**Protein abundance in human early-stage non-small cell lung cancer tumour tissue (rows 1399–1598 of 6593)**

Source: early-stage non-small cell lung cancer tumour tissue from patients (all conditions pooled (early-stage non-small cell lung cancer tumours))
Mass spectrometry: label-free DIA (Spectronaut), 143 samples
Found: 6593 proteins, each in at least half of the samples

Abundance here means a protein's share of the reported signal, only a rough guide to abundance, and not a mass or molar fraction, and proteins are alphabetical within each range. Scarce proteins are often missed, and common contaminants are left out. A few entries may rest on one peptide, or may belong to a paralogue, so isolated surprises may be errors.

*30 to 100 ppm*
gene,description
ABHD11,sn-1-specific diacylglycerol lipase ABHD11
ACOT13,Acyl-coenzyme A thioesterase 13
ACTR5,Actin-related protein 5
ADD1,Alpha-adducin
AFG3L2,Mitochondrial inner membrane m-AAA protease component AFG3L2
AGK,"Acylglycerol kinase, mitochondrial"
AHSA1,Activator of 90 kDa heat shock protein ATPase homolog 1
ALAD,Delta-aminolevulinic acid dehydratase
ANXA8L1,Annexin A8-like protein 1
ARF6,ADP-ribosylation factor 6
ARL3,ADP-ribosylation factor-like protein 3
ASPN,Asporin
ATP5MK,"ATP synthase F(0) complex subunit k, mitochondrial"
ATP6V1D,V-type proton ATPase subunit D
ATP6V1E1,V-type proton ATPase subunit E 1
BABAM1,BRISC and BRCA1-A complex member 1
BAG6,Large proline-rich protein BAG6
BANF1,Barrier-to-autointegration factor
BPGM,Bisphosphoglycerate mutase
BPNT1,"3'(2'),5'-bisphosphate nucleotidase 1"
BSG,Basigin
BZW2,eIF5-mimic protein 1
C11orf54,Ester hydrolase C11orf54
C4orf50,Uncharacterized protein C4orf50
CAV1,Caveolin-1
CD14,Monocyte differentiation antigen CD14
CDH1,Cadherin-1
CDK19,Cyclin-dependent kinase 19
CDS2,Phosphatidate cytidylyltransferase 2
CEACAM6,Cell adhesion molecule CEACAM6
CHMP2B,Charged multivesicular body protein 2b
CLIC2,Chloride intracellular channel protein 2
COL3A1,Collagen alpha-1(III) chain
CRISP3,Cysteine-rich secretory protein 3
CRYL1,Lambda-crystallin homolog
CSK,Tyrosine-protein kinase CSK
CSNK2B,Casein kinase II subunit beta
CTBP1,C-terminal-binding protein 1
CTNNB1,Catenin beta-1
CTPS2,CTP synthase 2
CTSH,Pro-cathepsin H
DBT,"Lipoamide acyltransferase component of branched-chain alpha-keto acid dehydrogenase complex, mitochondrial"
DDX42,ATP-dependent RNA helicase DDX42
DES,Desmin
DGUOK,"Deoxyguanosine kinase, mitochondrial"
DHRS4,Dehydrogenase/reductase SDR family member 4
DNAJC7,DnaJ homolog subfamily C member 7
DNAJC9,DnaJ homolog subfamily C member 9
EBNA1BP2,Probable rRNA-processing protein EBP2
ECHDC1,Ethylmalonyl-CoA decarboxylase
ECHS1,"Enoyl-CoA hydratase, mitochondrial"
EIF2B2,Translation initiation factor eIF2B subunit beta
EIF5B,Eukaryotic translation initiation factor 5B
ENPP4,Bis(5'-adenosyl)-triphosphatase ENPP4
EPS8L2,Epidermal growth factor receptor kinase substrate 8-like protein 2
ERGIC1,Endoplasmic reticulum-Golgi intermediate compartment protein 1
EZH2,Histone-lysine N-methyltransferase EZH2
F11R,Junctional adhesion molecule A
FAM3C,Protein FAM3C
FAM98A,Protein FAM98A
FEN1,Flap endonuclease 1
G3BP1,Ras GTPase-activating protein-binding protein 1
GALK1,Galactokinase
GBE1,"1,4-alpha-glucan-branching enzyme"
GBP2,Guanylate-binding protein 2
GCHFR,GTP cyclohydrolase 1 feedback regulatory protein
GLRX,Glutaredoxin-1
GMPPA,Mannose-1-phosphate guanylyltransferase regulatory subunit alpha
GNL1,Guanine nucleotide-binding protein-like 1
GPD1L,Glycerol-3-phosphate dehydrogenase 1-like protein
GSPT1,Eukaryotic peptide chain release factor GTP-binding subunit ERF3A
GTF2H2,General transcription factor IIH subunit 2
HAGH,"Hydroxyacylglutathione hydrolase, mitochondrial"
HEBP2,Heme-binding protein 2
HSPE1,"10 kDa heat shock protein, mitochondrial"
IDE,Insulin-degrading enzyme
IER3IP1,Immediate early response 3-interacting protein 1
IGLC2/IGLC3,Immunoglobulin lambda constant 2
IPO5,Importin-5
IPO9,Importin-9
ISOC1,Isochorismatase domain-containing protein 1
ITGAM,Integrin alpha-M
ITPR3,"Inositol 1,4,5-trisphosphate-gated calcium channel ITPR3"
KIF18B,Kinesin-like protein KIF18B
KTN1,Kinectin
LAMB3,Laminin subunit beta-3
LAMTOR3,Ragulator complex protein LAMTOR3
LBR,Delta(14)-sterol reductase LBR
LCN2,Neutrophil gelatinase-associated lipocalin
LIPA,Lysosomal acid lipase/cholesteryl ester hydrolase
LRP1,Prolow-density lipoprotein receptor-related protein 1
LRRFIP1,Leucine-rich repeat flightless-interacting protein 1
MAP3K3,Mitogen-activated protein kinase kinase kinase 3
MCL1,Induced myeloid leukemia cell differentiation protein Mcl-1
MGAT1,"Alpha-1,3-mannosyl-glycoprotein 2-beta-N-acetylglucosaminyltransferase"
MIB1,E3 ubiquitin-protein ligase MIB1
MRC1,Macrophage mannose receptor 1
MTA2,Metastasis-associated protein MTA2
MTDH,Protein LYRIC
NAV1,Neuron navigator 1
NCBP1,Nuclear cap-binding protein subunit 1
NCF2,Neutrophil cytosol factor 2
NDRG2,Protein NDRG2
NDUFA10,"NADH dehydrogenase [ubiquinone] 1 alpha subcomplex subunit 10, mitochondrial"
NDUFA6,NADH dehydrogenase [ubiquinone] 1 alpha subcomplex subunit 6
NDUFA9,"NADH dehydrogenase [ubiquinone] 1 alpha subcomplex subunit 9, mitochondrial"
NDUFB10,NADH dehydrogenase [ubiquinone] 1 beta subcomplex subunit 10
NDUFV1,"NADH dehydrogenase [ubiquinone] flavoprotein 1, mitochondrial"
NEK8,Serine/threonine-protein kinase Nek8
NHP2,H/ACA ribonucleoprotein complex subunit 2
NPR1,Atrial natriuretic peptide receptor 1
NSDHL,"Sterol-4-alpha-carboxylate 3-dehydrogenase, decarboxylating"
NUBP1,Cytosolic Fe-S cluster assembly factor NUBP1
NUP210,Nuclear pore membrane glycoprotein 210
NUP88,Nuclear pore complex protein Nup88
NUP98,Nuclear pore complex protein Nup98-Nup96
OCIAD1,OCIA domain-containing protein 1
OLA1,Obg-like ATPase 1
OXSR1,Serine/threonine-protein kinase OSR1
PAPSS1,Bifunctional 3'-phosphoadenosine 5'-phosphosulfate synthase 1
PBK,Lymphokine-activated killer T-cell-originated protein kinase
PCNA,Proliferating cell nuclear antigen
PCYT1A,Choline-phosphate cytidylyltransferase A
PDCD10,Programmed cell death protein 10
PECAM1,Platelet endothelial cell adhesion molecule
PFKM,"ATP-dependent 6-phosphofructokinase, muscle type"
PGAM5,"Serine/threonine-protein phosphatase PGAM5, mitochondrial"
PGM2L1,"Glucose 1,6-bisphosphate synthase"
PGRMC2,Membrane-associated progesterone receptor component 2
PIGR,Polymeric immunoglobulin receptor
PIKFYVE,1-phosphatidylinositol 3-phosphate 5-kinase
PLA2R1,Secretory phospholipase A2 receptor
PLEKHO2,Pleckstrin homology domain-containing family O member 2
PLOD3,Multifunctional procollagen lysine hydroxylase and glycosyltransferase LH3
PPP5C,Serine/threonine-protein phosphatase 5
PRKRA,Interferon-inducible double-stranded RNA-dependent protein kinase activator A
PRMT5,Protein arginine N-methyltransferase 5
PRPF4,U4/U6 small nuclear ribonucleoprotein Prp4
PSAT1,Phosphoserine aminotransferase
PSMD7,26S proteasome non-ATPase regulatory subunit 7
PSMD8,26S proteasome non-ATPase regulatory subunit 8
PSMG3,Proteasome assembly chaperone 3
PTPN1,Tyrosine-protein phosphatase non-receptor type 1
PYCARD,Apoptosis-associated speck-like protein containing a CARD
RAB21,Ras-related protein Rab-21
RAB27A,Ras-related protein Rab-27A
RAB3A,Ras-related protein Rab-3A
RAB8B,Ras-related protein Rab-8B
RANBP3,Ran-binding protein 3
RBM12,RNA-binding protein 12
RBM39,RNA-binding protein 39
RDX,Radixin
RELA,Transcription factor p65
RER1,Protein RER1
RFX1,MHC class II regulatory factor RFX1
RPA1,Replication protein A 70 kDa DNA-binding subunit
RPL31,Large ribosomal subunit protein eL31
RPL32,Large ribosomal subunit protein eL32
RPRD1B,Regulation of nuclear pre-mRNA domain-containing protein 1B
RPS23,Small ribosomal subunit protein uS12
S100A6,Protein S100-A6
SBDS,Ribosome maturation protein SBDS
SCFD1,Sec1 family domain-containing protein 1
SCIN,Scinderin
SCO1,"Protein SCO1 homolog, mitochondrial"
SCP2,Sterol carrier protein 2
SEC24A,Protein transport protein Sec24A
SEC61B,Protein transport protein Sec61 subunit beta
SF3A3,Splicing factor 3A subunit 3
SLC25A12,"Electrogenic aspartate/glutamate antiporter SLC25A12, mitochondrial"
SLC2A1,"Solute carrier family 2, facilitated glucose transporter member 1"
SLC67A1,Solute carrier family 67 member A1
SMC1A,Structural maintenance of chromosomes protein 1A
SMC3,Structural maintenance of chromosomes protein 3
SNTB2,Beta-2-syntrophin
SNX1,Sorting nexin-1
SOS2,Son of sevenless homolog 2
SPECC1L,Cytospin-A
SRCIN1,SRC kinase signaling inhibitor 1
STAMBP,STAM-binding protein
STARD10,START domain-containing protein 10
STIM1,Stromal interaction molecule 1
STING1,Stimulator of interferon genes protein
SUN2,SUN domain-containing protein 2
SURF4,Surfeit locus protein 4
TBL2,Transducin beta-like protein 2
TFAM,"Transcription factor A, mitochondrial"
THBS2,Thrombospondin-2
TMEM30A,Cell cycle control protein 50A
TOMM40,Mitochondrial import receptor subunit TOM40 homolog
TPM4,Tropomyosin alpha-4 chain
TPP2,Tripeptidyl-peptidase 2
TRIM25,E3 ubiquitin/ISG15 ligase TRIM25
TUBB2B,Tubulin beta-2B chain
TXNDC9,Thioredoxin domain-containing protein 9
UBA3,NEDD8-activating enzyme E1 catalytic subunit
UNC45A,Protein unc-45 homolog A
XIRP1,Xin actin-binding repeat-containing protein 1
ZC3H15,Zinc finger CCCH domain-containing protein 15
ZNF24,Zinc finger protein 24